**60S ribosomal protein L8 (VIT_04s0023g03210), Vitis vinifera**

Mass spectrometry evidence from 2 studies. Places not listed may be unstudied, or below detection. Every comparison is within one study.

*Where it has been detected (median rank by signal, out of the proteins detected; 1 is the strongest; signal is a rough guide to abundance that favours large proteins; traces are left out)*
- leaf petiole (Vitis vinifera with Grapevine red blotch virus) — rank 360 of 4000 (1 study)
- leaf petiole — rank 380 of 3900 (1 study)
- young leaf (Vitis vinifera with Grapevine red blotch virus) — rank 1000 of 2400 (1 study)
- young leaf — rank 1400 of 2400 (1 study)
- leaf (Vitis vinifera with Grapevine red blotch virus) — rank 1700 of 3000 (1 study)
- leaf — rank 1600 of 2900 (1 study)

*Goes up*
- veraison vs pre-veraison — berry mesocarp of Niagara Rosada grapevine — 4.5× (n=3)
- post-veraison vs pre-veraison — berry mesocarp of Niagara Rosada grapevine — 2.2× (n=3)

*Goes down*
- post-veraison vs veraison — berry mesocarp of Niagara Rosada grapevine — 2× (n=3)